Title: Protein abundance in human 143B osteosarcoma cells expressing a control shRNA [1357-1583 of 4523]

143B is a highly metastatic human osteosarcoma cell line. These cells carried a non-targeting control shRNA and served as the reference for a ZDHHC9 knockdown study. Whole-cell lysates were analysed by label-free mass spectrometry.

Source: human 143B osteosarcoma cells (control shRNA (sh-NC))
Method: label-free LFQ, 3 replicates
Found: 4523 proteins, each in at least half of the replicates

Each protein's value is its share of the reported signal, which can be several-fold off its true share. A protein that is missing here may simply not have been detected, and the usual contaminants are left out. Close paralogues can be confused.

Galactokinase (GALK1)	130 ppm
Ubiquitin carboxyl-terminal hydrolase isozyme L3 (UCHL3)	130 ppm
Tubulin-folding cofactor B (TBCB)	130 ppm
Phosphopentomutase (PGM2)	130 ppm
Casein kinase II subunit alpha' (CSNK2A2)	130 ppm
Protein transport protein Sec61 subunit alpha isoform 1 (SEC61A1)	130 ppm
Emerin (EMD)	130 ppm
High mobility group nucleosome-binding domain-containing protein 5 (HMGN5)	130 ppm
Ubiquitin-conjugating enzyme E2 C (UBE2C)	130 ppm
Calcium-binding protein 39 (CAB39)	130 ppm
Chloride intracellular channel protein 4 (CLIC4)	130 ppm
Septin-9 (SEPTIN9)	130 ppm
NADH dehydrogenase [ubiquinone] flavoprotein 1, mitochondrial (NDUFV1)	130 ppm
Carnitine O-palmitoyltransferase 1, liver isoform (CPT1A)	130 ppm
CD59 glycoprotein (CD59)	130 ppm
Transmembrane protein 43 (TMEM43)	130 ppm
U3 small nucleolar RNA-associated protein 14 homolog A (UTP14A)	130 ppm
Cytochrome b-c1 complex subunit 8 (UQCRQ)	130 ppm
Ubiquitin thioesterase OTUB1 (OTUB1)	130 ppm
Cofilin-2 (CFL2)	130 ppm
CCHC-type zinc finger nucleic acid binding protein (CNBP)	130 ppm
Far upstream element-binding protein 3 (FUBP3)	130 ppm
Serine/threonine-protein phosphatase 6 catalytic subunit (PPP6C)	130 ppm
Gamma-interferon-inducible protein 16 (IFI16)	130 ppm
Protein NDRG3 (NDRG3)	130 ppm
Protein farnesyltransferase/geranylgeranyltransferase type-1 subunit alpha (FNTA)	130 ppm
Alpha-aminoadipic semialdehyde dehydrogenase (ALDH7A1)	130 ppm
E3 ubiquitin/ISG15 ligase TRIM25 (TRIM25)	130 ppm
Inosine triphosphate pyrophosphatase (ITPA)	130 ppm
Nuclear pore complex protein Nup155 (NUP155)	130 ppm
Protein SCO1 homolog, mitochondrial (SCO1)	130 ppm
Cytochrome c oxidase copper chaperone (COX17)	130 ppm
Vacuolar protein sorting-associated protein VTA1 homolog (VTA1)	130 ppm
DnaJ homolog subfamily C member 2 (DNAJC2)	130 ppm
Glutathione synthetase (GSS)	130 ppm
Elongation factor G, mitochondrial (GFM1)	130 ppm
Tetratricopeptide repeat protein 1 (TTC1)	130 ppm
Erlin-2 (ERLIN2)	130 ppm
Structural maintenance of chromosomes protein 2 (SMC2)	130 ppm
Arfaptin-1 (ARFIP1)	130 ppm
Histone deacetylase 1 (HDAC1)	130 ppm
Synaptic vesicle membrane protein VAT-1 homolog (VAT1)	130 ppm
Tropomodulin-3 (TMOD3)	130 ppm
Mitochondrial potassium channel (CCDC51)	120 ppm
BOS complex subunit NOMO1 (NOMO1/NOMO2)	120 ppm
Ribosome biogenesis protein WDR12 (WDR12)	120 ppm
A-kinase anchor protein 10, mitochondrial (AKAP10)	120 ppm
CCR4-NOT transcription complex subunit 1 (CNOT1)	120 ppm
Prostaglandin E synthase 2 (PTGES2)	120 ppm
Calpain-1 catalytic subunit (CAPN1)	120 ppm
DnaJ homolog subfamily C member 3 (DNAJC3)	120 ppm
Fatty acid CoA ligase Acsl3 (ACSL3)	120 ppm
Cadherin-2 (CDH2)	120 ppm
D-aminoacyl-tRNA deacylase 1 (DTD1)	120 ppm
Translational activator of cytochrome c oxidase 1 (TACO1)	120 ppm
Glutathione S-transferase LANCL1 (LANCL1)	120 ppm
NAD(P)H dehydrogenase [quinone] 1 (NQO1)	120 ppm
Exosome complex component MTR3 (EXOSC6)	120 ppm
Kinesin-like protein KIF11 (KIF11)	120 ppm
Peptidyl-prolyl cis-trans isomerase-like 3 (PPIL3)	120 ppm
Large neutral amino acids transporter small subunit 1 (SLC7A5)	120 ppm
Tyrosine-protein phosphatase non-receptor type 1 (PTPN1)	120 ppm
Unconventional myosin-Ib (MYO1B)	120 ppm
Coiled-coil domain-containing protein 6 (CCDC6)	120 ppm
Telomerase RNA component interacting RNase (TRIR)	120 ppm
Tetratricopeptide repeat protein 19, mitochondrial (TTC19)	120 ppm
NADH dehydrogenase [ubiquinone] iron-sulfur protein 5 (NDUFS5)	120 ppm
Damage-control phosphatase ARMT1 (ARMT1)	120 ppm
PIH1 domain-containing protein 1 (PIH1D1)	120 ppm
ATPase GET3 (GET3)	120 ppm
Casein kinase II subunit beta (CSNK2B)	120 ppm
6-phosphogluconolactonase (PGLS)	120 ppm
Protein PBDC1 (PBDC1)	120 ppm
Large proline-rich protein BAG6 (BAG6)	120 ppm
KH domain-containing RNA-binding protein QKI (QKI)	120 ppm
Phosphoenolpyruvate carboxykinase [GTP], mitochondrial (PCK2)	120 ppm
Mitochondrial glutamate carrier 1 (SLC25A22)	120 ppm
Tubulin gamma-1 chain (TUBG1/TUBG2)	120 ppm
Ribosome production factor 2 homolog (RPF2)	120 ppm
Stromal cell-derived factor 2-like protein 1 (SDF2L1)	120 ppm
G-rich sequence factor 1 (GRSF1)	120 ppm
D-beta-hydroxybutyrate dehydrogenase, mitochondrial (BDH1)	120 ppm
Cell division cycle protein 23 homolog (CDC23)	120 ppm
Tumor susceptibility gene 101 protein (TSG101)	120 ppm
AP-1 complex subunit beta-1 (AP1B1)	120 ppm
Peroxisomal multifunctional enzyme type 2 (HSD17B4)	120 ppm
Cleavage stimulation factor subunit 2 (CSTF2)	120 ppm
Phospholipid hydroperoxide glutathione peroxidase GPX4 (GPX4)	120 ppm
Glutamine amidotransferase-like class 1 domain-containing protein 3, mitochondrial (GATD3)	120 ppm
Aminopeptidase B (RNPEP)	120 ppm
Bromodomain-containing protein 4 (BRD4)	120 ppm
Myosin light chain 3 (MYL3/MYL1)	120 ppm
BAP18	120 ppm
Transmembrane protein 33 (TMEM33)	120 ppm
FAST kinase domain-containing protein 2, mitochondrial (FASTKD2)	120 ppm
Trafficking protein particle complex subunit 3 (TRAPPC3)	120 ppm
Methylcrotonoyl-CoA carboxylase beta chain, mitochondrial (MCCC2)	120 ppm
Golgi-resident adenosine 3',5'-bisphosphate 3'-phosphatase (BPNT2)	120 ppm
Adenylate kinase 4, mitochondrial (AK4)	120 ppm
FAS-associated factor 1 (FAF1)	120 ppm
Sorting and assembly machinery component 50 homolog (SAMM50)	120 ppm
3-ketodihydrosphingosine reductase (KDSR)	120 ppm
Microsomal glutathione S-transferase 1 (MGST1)	120 ppm
PALM2-AKAP2 fusion protein (PALM2AKAP2)	120 ppm
Replication factor C subunit 4 (RFC4)	120 ppm
Dehydrogenase/reductase SDR family member 7 (DHRS7)	120 ppm
DNA ligase 1 (LIG1)	120 ppm
GDP-mannose 4,6 dehydratase (GMDS)	120 ppm
V-type proton ATPase subunit B, brain isoform (ATP6V1B2)	120 ppm
Ribosomal RNA processing protein 1 homolog A (RRP1)	120 ppm
Pescadillo homolog (PES1)	120 ppm
60S ribosome subunit biogenesis protein NIP7 homolog (NIP7)	120 ppm
Glutamine--fructose-6-phosphate aminotransferase [isomerizing] 2 (GFPT2)	120 ppm
Nucleobindin-1 (NUCB1)	120 ppm
Beta-2-microglobulin (B2M)	120 ppm
V-type proton ATPase subunit G 1 (ATP6V1G1)	120 ppm
Transcriptional repressor protein YY1 (YY1)	120 ppm
Lysocardiolipin acyltransferase 1 (LCLAT1)	120 ppm
Translocon-associated protein subunit alpha (SSR1)	120 ppm
Collagen alpha-3(VI) chain (COL6A3)	120 ppm
Soluble lamin-associated protein of 75 kDa (FAM169A)	110 ppm
Replication termination factor 2 (RTF2)	110 ppm
Dynamin-2 (DNM2)	110 ppm
26S proteasome non-ATPase regulatory subunit 10 (PSMD10)	110 ppm
Peptidyl-prolyl cis-trans isomerase FKBP5 (FKBP5)	110 ppm
TRAF2 and NCK-interacting protein kinase (TNIK)	110 ppm
Exportin-7 (XPO7)	110 ppm
Synaptojanin-2-binding protein (SYNJ2BP)	110 ppm
U6 snRNA-associated Sm-like protein LSm8 (LSM8)	110 ppm
AP-3 complex subunit beta-1 (AP3B1)	110 ppm
Synaptosomal-associated protein 23 (SNAP23)	110 ppm
Glycerol-3-phosphate dehydrogenase, mitochondrial (GPD2)	110 ppm
DNA-directed RNA polymerases I, II, and III subunit RPABC3 (POLR2H)	110 ppm
Band 4.1-like protein 3 (EPB41L3)	110 ppm
UDP-glucose:glycoprotein glucosyltransferase 1 (UGGT1)	110 ppm
Phostensin (PPP1R18)	110 ppm
Activating signal cointegrator 1 complex subunit 1 (ASCC1)	110 ppm
Enoyl-CoA delta isomerase 1, mitochondrial (ECI1)	110 ppm
NSFL1 cofactor p47 (NSFL1C)	110 ppm
AP-2 complex subunit alpha-2 (AP2A2)	110 ppm
Transcription factor p65 (RELA)	110 ppm
Pumilio homolog 3 (PUM3)	110 ppm
Serine/threonine-protein phosphatase 2A activator (PTPA)	110 ppm
mRNA cap guanine-N(7) methyltransferase (RNMT)	110 ppm
H/ACA ribonucleoprotein complex subunit 1 (GAR1)	110 ppm
Nuclear pore complex protein Nup153 (NUP153)	110 ppm
Small ribosomal subunit protein mS34 (MRPS34)	110 ppm
Ribonuclease 3 (DROSHA)	110 ppm
Striatin (STRN)	110 ppm
SWI/SNF complex subunit SMARCC1 (SMARCC1)	110 ppm
Ribosomal biogenesis protein LAS1L (LAS1L)	110 ppm
Large ribosomal subunit protein mL53 (MRPL53)	110 ppm
DNA-directed RNA polymerase II subunit RPB2 (POLR2B)	110 ppm
Signal transducing adapter molecule 1 (STAM)	110 ppm
Omega-amidase NIT2 (NIT2)	110 ppm
Succinate dehydrogenase cytochrome b560 subunit, mitochondrial (SDHC)	110 ppm
Branched-chain-amino-acid aminotransferase, cytosolic (BCAT1)	110 ppm
Laminin subunit beta-1 (LAMB1)	110 ppm
Bifunctional 3'-phosphoadenosine 5'-phosphosulfate synthase 1 (PAPSS1)	110 ppm
Cyclin-dependent kinase 11B (CDK11B)	110 ppm
Large ribosomal subunit protein uL22m (MRPL22)	110 ppm
Protein SON (SON)	110 ppm
Guanine nucleotide-binding protein-like 3 (GNL3)	110 ppm
General transcription factor II-I (GTF2I)	110 ppm
Protein transport protein Sec23A (SEC23A)	110 ppm
Heme oxygenase 2 (HMOX2)	110 ppm
Large ribosomal subunit protein mL42 (MRPL42)	110 ppm
Ubiquitin-like modifier-activating enzyme 6 (UBA6)	110 ppm
Peptidyl-prolyl cis-trans isomerase NIMA-interacting 1 (PIN1)	110 ppm
Xaa-Pro aminopeptidase 1 (XPNPEP1)	110 ppm
Cullin-2 (CUL2)	110 ppm
Ataxin-10 (ATXN10)	110 ppm
Spliceosome associated factor 3, U4/U6 recycling protein (SART3)	110 ppm
Monofunctional C1-tetrahydrofolate synthase, mitochondrial (MTHFD1L)	110 ppm
DCC-interacting protein 13-alpha (APPL1)	110 ppm
Interleukin-1 receptor-associated kinase 1 (IRAK1)	110 ppm
Ras GTPase-activating protein-binding protein 2 (G3BP2)	110 ppm
Ras-related protein Rap-2b (RAP2B)	110 ppm
Regulation of nuclear pre-mRNA domain-containing protein 1B (RPRD1B)	110 ppm
Ribonucleases P/MRP protein subunit POP1 (POP1)	110 ppm
Mitochondrial intermembrane space import and assembly protein 40 (CHCHD4)	110 ppm
WD repeat-containing protein 36 (WDR36)	110 ppm
2',5'-phosphodiesterase 12 (PDE12)	110 ppm
2',3'-cyclic-nucleotide 3'-phosphodiesterase (CNP)	110 ppm
ADP-ribosylation factor-like protein 8B (ARL8B/ARL8A)	110 ppm
NAD(P)H-hydrate epimerase (NAXE)	110 ppm
A-kinase anchor protein 9 (AKAP9)	110 ppm
Presequence protease, mitochondrial (PITRM1)	110 ppm
Atlastin-3 (ATL3)	110 ppm
ATP-dependent RNA helicase DDX51 (DDX51)	110 ppm
Branched-chain-amino-acid aminotransferase, mitochondrial (BCAT2)	110 ppm
T-box transcription factor TBX15 (TBX15)	110 ppm
Histone-arginine methyltransferase CARM1 (CARM1)	110 ppm
Perilipin-2 (PLIN2)	110 ppm
Zinc finger RNA-binding protein (ZFR)	110 ppm
Clathrin light chain B (CLTB)	110 ppm
GNAS	110 ppm
Mitochondrial import inner membrane translocase subunit Tim8 A (TIMM8A)	110 ppm
Calcium homeostasis endoplasmic reticulum protein (CHERP)	110 ppm
Midasin (MDN1)	110 ppm
Cullin-1 (CUL1)	110 ppm
Pre-mRNA-splicing factor SPF27 (BCAS2)	110 ppm
Regulator of G-protein signaling 10 (RGS10)	110 ppm
Cullin-4A (CUL4A)	110 ppm
Leucine--tRNA ligase, mitochondrial (LARS2)	110 ppm
Exosome complex component 10 (EXOSC10)	110 ppm
Putative RNA-binding protein Luc7-like 2 (LUC7L2)	110 ppm
Small ribosomal subunit protein uS17m (MRPS17)	110 ppm
Complex III assembly factor LYRM7 (LYRM7)	110 ppm
DnaJ homolog subfamily A member 3, mitochondrial (DNAJA3)	110 ppm
ADP-ribosylation factor-like protein 2 (ARL2)	110 ppm
Uridine-cytidine kinase 2 (UCK2)	110 ppm
Kinesin-like protein KIF2A (KIF2A)	110 ppm
Cytosolic purine 5'-nucleotidase (NT5C2)	110 ppm
SH2/SH3 adapter protein NCK1 (NCK1)	110 ppm
U2 small nuclear ribonucleoprotein A' (SNRPA1)	110 ppm
Low molecular weight phosphotyrosine protein phosphatase (ACP1)	100 ppm
Vesicle-trafficking protein SEC22b (SEC22B)	100 ppm
COP9 signalosome complex subunit 8 (COPS8)	100 ppm
Caspase-3 (CASP3)	100 ppm
Large ribosomal subunit protein uL1m (MRPL1)	100 ppm
Serine--tRNA ligase, mitochondrial (SARS2)	100 ppm
5'-3' exoribonuclease 2 (XRN2)	100 ppm
Pyruvate carboxylase, mitochondrial (PC)	100 ppm
Catenin delta-1 (CTNND1)	100 ppm
Ribonucleoside-diphosphate reductase subunit M2 (RRM2)	100 ppm
Solute carrier family 2, facilitated glucose transporter member 3 (SLC2A3/SLC2A14)	100 ppm